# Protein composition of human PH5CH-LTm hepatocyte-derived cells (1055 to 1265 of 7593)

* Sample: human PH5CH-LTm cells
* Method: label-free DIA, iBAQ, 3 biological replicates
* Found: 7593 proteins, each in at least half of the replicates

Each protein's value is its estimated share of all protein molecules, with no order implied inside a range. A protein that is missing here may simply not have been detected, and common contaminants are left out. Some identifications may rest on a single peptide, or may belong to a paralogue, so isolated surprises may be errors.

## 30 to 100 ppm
ATP-binding cassette sub-family F member 2 (ABCF2) [Q9UG63]; Acyl-coenzyme A thioesterase 9, mitochondrial (ACOT9) [Q9Y305]; Actin-like protein 6A (ACTL6A) [O96019]; Alpha-centractin (ACTR1A) [P61163]; Beta-centractin (ACTR1B) [P42025]; Aflatoxin B1 aldehyde reductase member 2 (AKR7A2) [O43488]; CD166 antigen (ALCAM) [Q13740]; 4-trimethylaminobutyraldehyde dehydrogenase (ALDH9A1) [P49189]; PRA1 family protein 3 (ARL6IP5) [O75915]; Asparagine synthetase [glutamine-hydrolyzing] (ASNS) [P08243]; Ubiquitin-like-conjugating enzyme ATG3 (ATG3) [Q9NT62]; Copper transport protein ATOX1 (ATOX1) [O00244]; V-type proton ATPase subunit d 1 (ATP6V0D1) [P61421]; V-type proton ATPase subunit B, brain isoform (ATP6V1B2) [P21281]; V-type proton ATPase subunit E 1 (ATP6V1E1) [P36543]; Ataxin-10 (ATXN10) [Q9UBB4]; BAG family molecular chaperone regulator 2 (BAG2) [O95816]; Apoptosis regulator BAX (BAX) [Q07812]; Bromodomain adjacent to zinc finger domain protein 1A (BAZ1A) [Q9NRL2]; Pre-mRNA-splicing factor SPF27 (BCAS2) [O75934]; F-actin-capping protein subunit alpha-2 (CAPZA2) [P47755]; Calpastatin (CAST) [P20810]; CD2 antigen cytoplasmic tail-binding protein 2 (CD2BP2) [O95400]; CD44 antigen (CD44) [P16070]; CD59 glycoprotein (CD59) [P13987]; Parafibromin (CDC73) [Q6P1J9]; Charged multivesicular body protein 1a (CHMP1A) [Q9HD42]; Clathrin interactor 1 (CLINT1) [Q14677]; Coatomer subunit beta (COPB1) [P53618]; Coatomer subunit epsilon (COPE) [O14579].
COP9 signalosome complex subunit 4 (COPS4) [Q9BT78]; Copine-3 (CPNE3) [O75131]; Cleavage and polyadenylation specificity factor subunit 7 (CPSF7) [Q8N684]; Cysteine-rich protein 2 (CRIP2) [P52943]; Crk-like protein (CRKL) [P46109]; Cathepsin B (CTSB) [P07858]; Cathepsin Z (CTSZ) [Q9UBR2]; Spliceosome-associated protein CWC15 homolog (CWC15) [Q9P013]; Dynactin subunit 3 (DCTN3) [O75935]; Putative hydrolase DDAH2 (DDAH2) [O95865]; ATP-dependent RNA helicase DDX19A (DDX19A) [Q9NUU7]; Probable ATP-dependent RNA helicase DDX27 (DDX27) [Q96GQ7]; H/ACA ribonucleoprotein complex subunit DKC1 (DKC1) [O60832]; Dynamin-1-like protein (DNM1L) [O00429]; Dual specificity protein phosphatase 3 (DUSP3) [P51452]; Enoyl-CoA delta isomerase 1, mitochondrial (ECI1) [P42126]; EF-hand calcium-binding domain-containing protein 13 (EFCAB13) [Q8IY85]; Probable RNA-binding protein EIF1AD (EIF1AD) [Q8N9N8]; Eukaryotic translation initiation factor 5B (EIF5B) [O60841]; ER membrane protein complex subunit 2 (EMC2) [Q15006]; Protein enabled homolog (ENAH) [Q8N8S7]; Endoplasmic reticulum-Golgi intermediate compartment protein 1 (ERGIC1) [Q969X5]; Erlin-2 (ERLIN2) [O94905]; Exosome complex component RRP41 (EXOSC4) [Q9NPD3]; Protein FAM50A (FAM50A) [Q14320]; Peptidyl-prolyl cis-trans isomerase FKBP8 (FKBP8) [Q14318]; RNA-binding protein FXR2 (FXR2) [P51116]; Galactokinase (GALK1) [P51570]; Glutamine amidotransferase-like class 1 domain-containing protein 1 (GATD1) [Q8NB37]; Golgi to ER traffic protein 4 homolog (GET4) [Q7L5D6].
GDP-L-fucose synthase (GFUS) [Q13630]; DNA replication complex GINS protein PSF3 (GINS3) [Q9BRX5]; Geminin (GMNN) [O75496]; Guanine nucleotide-binding protein G(s) subunit alpha isoforms short (GNAS) [P63092]; Guanine nucleotide-binding protein G(I)/G(S)/G(T) subunit beta-1 (GNB1) [P62873]; Guanine nucleotide-binding protein-like 1 (GNL1) [P36915]; Glucosamine-6-phosphate deaminase 2 (GNPDA2) [Q8TDQ7]; Glyoxylate reductase/hydroxypyruvate reductase (GRHPR) [Q9UBQ7]; Gelsolin (GSN) [P06396]; Glutathione S-transferase kappa 1 (GSTK1) [Q9Y2Q3]; GTP-binding protein 4 (GTPBP4) [Q9BZE4]; Histone H1.10 (H1-10) [Q92522]; Histone H2A type 2-B (H2AC21) [Q8IUE6]; Host cell factor 1 (HCFC1) [P51610]; Histone deacetylase 1 (HDAC1) [Q13547]; Protein HGH1 homolog (HGH1) [Q9BTY7]; HIG1 domain family member 1A, mitochondrial (HIGD1A) [Q9Y241]; Signal peptide peptidase (HM13) [Q8TCT9]; Peroxisomal multifunctional enzyme type 2 (HSD17B4) [P51659]; Isoleucine--tRNA ligase, cytoplasmic (IARS1) [P41252]; Isocitrate dehydrogenase [NAD] subunit alpha, mitochondrial (IDH3A) [P50213]; Immunoglobulin-binding protein 1 (IGBP1) [P78318]; Insulin-like growth factor 2 mRNA-binding protein 2 (IGF2BP2) [Q9Y6M1]; Interleukin-18 receptor 1 (IL18R1) [Q13478]; Scaffold protein ILK (ILK) [Q13418]; Importin-9 (IPO9) [Q96P70]; IST1 homolog (IST1) [P53990]; Jupiter microtubule associated homolog 1 (JPT1) [Q9UK76]; Kinectin (KTN1) [Q86UP2]; La-related protein 4 (LARP4) [Q71RC2].
Mitochondrial proton/calcium exchanger protein (LETM1) [O95202]; Protein lin-7 homolog A (LIN7A) [O14910]; Mitogen-activated protein kinase kinase kinase kinase 4 (MAP4K4) [O95819]; Mitogen-activated protein kinase 1 (MAPK1) [P28482]; Myristoylated alanine-rich C-kinase substrate (MARCKS) [P29966]; Microsomal glutathione S-transferase 2 (MGST2) [Q99735]; Mitochondrial intermediate peptidase (MIPEP) [Q99797]; MORF4 family-associated protein 1 (MRFAP1) [Q9Y605]; Large ribosomal subunit protein uL11m (MRPL11) [Q9Y3B7]; Large ribosomal subunit protein uL23m (MRPL23) [Q16540]; Large ribosomal subunit protein mL41 (MRPL41) [Q8IXM3]; Small ribosomal subunit protein uS17m (MRPS17) [Q9Y2R5]; Small ribosomal subunit protein mS27 (MRPS27) [Q92552]; DNA mismatch repair protein Msh2 (MSH2) [P43246]; Myeloid-derived growth factor (MYDGF) [Q969H8]; Alpha-soluble NSF attachment protein (NAPA) [P54920]; NAD(P)H-hydrate epimerase (NAXE) [Q8NCW5]; Condensin complex subunit 2 (NCAPH) [Q15003]; NADH dehydrogenase [ubiquinone] iron-sulfur protein 3, mitochondrial (NDUFS3) [O75489]; H/ACA ribonucleoprotein complex subunit 2 (NHP2) [Q9NX24]; Nucleolar and coiled-body phosphoprotein 1 (NOLC1) [Q14978]; H/ACA ribonucleoprotein complex subunit 3 (NOP10) [Q9NPE3]; Nucleolar protein 56 (NOP56) [O00567]; Vesicle-fusing ATPase (NSF) [P46459]; RNA cytosine C(5)-methyltransferase NSUN2 (NSUN2) [Q08J23]; N-terminal Xaa-Pro-Lys N-methyltransferase 1 (NTMT1) [Q9BV86]; NudC domain-containing protein 2 (NUDCD2) [Q8WVJ2]; Nucleoporin NUP35 (NUP35) [Q8NFH5]; Protein PBDC1 (PBDC1) [Q9BVG4]; Programmed cell death protein 10 (PDCD10) [Q9BUL8].
Pyruvate dehydrogenase E1 component subunit alpha, somatic form, mitochondrial (PDHA1) [P08559]; PDZ and LIM domain protein 5 (PDLIM5) [Q96HC4]; Plastin-3 (PLS3) [P13797]; Phosphomannomutase 2 (PMM2) [O15305]; Phosphomevalonate kinase (PMVK) [Q15126]; Purine nucleoside phosphorylase (PNP) [P00491]; DNA polymerase alpha catalytic subunit (POLA1) [P09884]; DNA-directed RNA polymerases I and III subunit RPAC1 (POLR1C) [O15160]; DNA-directed RNA polymerases I, II, and III subunit RPABC1 (POLR2E) [P19388]; DNA-directed RNA polymerases I, II, and III subunit RPABC5 (POLR2L) [P62875]; Putative beta-actin-like protein 3 (POTEKP) [Q9BYX7]; Peptidyl-prolyl cis-trans isomerase D (PPID) [Q08752]; Protein phosphatase 1 regulatory subunit 7 (PPP1R7) [Q15435]; Serine/threonine-protein phosphatase 6 regulatory subunit 1 (PPP6R1) [Q9UPN7]; Pre-mRNA-processing-splicing factor 8 (PRPF8) [Q6P2Q9]; 26S proteasome non-ATPase regulatory subunit 6 (PSMD6) [Q15008]; Proteasome inhibitor PI31 subunit (PSMF1) [Q92530]; Transcriptional activator protein Pur-alpha (PURA) [Q00577]; Pyrroline-5-carboxylate reductase 2 (PYCR2) [Q96C36]; KH domain-containing RNA-binding protein QKI (QKI) [Q96PU8]; Ras-related protein Rab-11B (RAB11B) [Q15907]; Ras-related protein Rab-18 (RAB18) [Q9NP72]; Ras-related protein Rab-5A (RAB5A) [P20339]; Rab-like protein 3 (RABL3) [Q5HYI8]; mRNA export factor RAE1 (RAE1) [P78406]; Histone-binding protein RBBP7 (RBBP7) [Q16576]; RNA-binding protein 12 (RBM12) [Q9NTZ6]; RNA-binding protein 8A (RBM8A) [Q9Y5S9]; Transcription factor p65 (RELA) [Q04206]; Replication factor C subunit 2 (RFC2) [P35250].
Rho-related GTP-binding protein RhoG (RHOG) [P84095]; Chaperone Ric-8A (RIC8A) [Q9NPQ8]; Replication protein A 70 kDa DNA-binding subunit (RPA1) [P27694]; Replication protein A 14 kDa subunit (RPA3) [P35244]; Regulation of nuclear pre-mRNA domain-containing protein 1B (RPRD1B) [Q9NQG5]; Scaffold attachment factor B2 (SAFB2) [Q14151]; Saccharopine dehydrogenase-like oxidoreductase (SCCPDH) [Q8NBX0]; Succinate dehydrogenase [ubiquinone] flavoprotein subunit, mitochondrial (SDHA) [P31040]; Signal peptidase complex catalytic subunit SEC11A (SEC11A) [P67812]; Protein transport protein Sec24C (SEC24C) [P53992]; Protein transport protein Sec31A (SEC31A) [O94979]; Protein transport protein Sec61 subunit gamma (SEC61G) [P60059]; Plasminogen activator inhibitor 1 (SERPINE1) [P05121]; Splicing factor 3A subunit 2 (SF3A2) [Q15428]; Splicing factor 3B subunit 4 (SF3B4) [Q15427]; 14-3-3 protein sigma (SFN) [P31947]; Sideroflexin-3 (SFXN3) [Q9BWM7]; ADP/ATP translocase 3 (SLC25A6) [P12236]; STE20-like serine/threonine-protein kinase (SLK) [Q9H2G2]; Structural maintenance of chromosomes protein 1A (SMC1A) [Q14683]; Structural maintenance of chromosomes protein 3 (SMC3) [Q9UQE7]; Structural maintenance of chromosomes protein 4 (SMC4) [Q9NTJ3]; Synaptosomal-associated protein 23 (SNAP23) [O00161]; U5 small nuclear ribonucleoprotein 200 kDa helicase (SNRNP200) [O75643]; Sorting nexin-2 (SNX2) [O60749]; Sorbitol dehydrogenase (SORD) [Q00796]; Signal recognition particle subunit SRP68 (SRP68) [Q9UHB9]; Serine/arginine-rich splicing factor 10 (SRSF10) [O75494]; Serine/arginine-rich splicing factor 5 (SRSF5) [Q13243]; Signal transducer and activator of transcription 1-alpha/beta (STAT1) [P42224].
Stomatin (STOM) [P27105]; Succinate--CoA ligase [ADP-forming] subunit beta, mitochondrial (SUCLA2) [Q9P2R7]; Treacle protein (TCOF1) [Q13428]; Protein THEM6 (THEM6) [Q8WUY1]; Transmembrane emp24 domain-containing protein 10 (TMED10) [P49755]; Mitochondrial import receptor subunit TOM70 (TOMM70) [O94826]; Torsin-1A-interacting protein 1 (TOR1AIP1) [Q5JTV8]; Nucleoprotein TPR (TPR) [P12270]; Trafficking protein particle complex subunit 3 (TRAPPC3) [O43617]; Pachytene checkpoint protein 2 homolog (TRIP13) [Q15645]; Telomerase RNA component interacting RNase (TRIR) [Q9BQ61]; tRNA methyltransferase 10 homolog C (TRMT10C) [Q7L0Y3]; Alpha-taxilin (TXLNA) [P40222]; Ubiquitin-conjugating enzyme E2 H (UBE2H) [P62256]; Ubiquitin-conjugating enzyme E2 T (UBE2T) [Q9NPD8]; Ubiquitin-conjugating enzyme E2 Z (UBE2Z) [Q9H832]; UBX domain-containing protein 7 (UBXN7) [O94888]; Ubiquitin carboxyl-terminal hydrolase isozyme L3 (UCHL3) [P15374]; Ubiquitin carboxyl-terminal hydrolase isozyme L5 (UCHL5) [Q9Y5K5]; Ubiquitin-fold modifier-conjugating enzyme 1 (UFC1) [Q9Y3C8]; UTP--glucose-1-phosphate uridylyltransferase (UGP2) [Q16851]; Cytochrome b-c1 complex subunit 7 (UQCRB) [P14927]; Cytochrome b-c1 complex subunit Rieske, mitochondrial (UQCRFS1) [P47985]; General vesicular transport factor p115 (USO1) [O60763]; Ubiquitin carboxyl-terminal hydrolase 10 (USP10) [Q14694]; Vesicle-associated membrane protein 2 (VAMP2) [P63027]; Vacuolar protein sorting-associated protein 35 (VPS35) [Q96QK1]; Vacuolar protein sorting-associated protein 4B (VPS4B) [O75351]; Exportin-1 (XPO1) [O14980]; Zinc finger protein 185 (ZNF185) [O15231].
BUB3-interacting and GLEBS motif-containing protein ZNF207 (ZNF207) [O43670].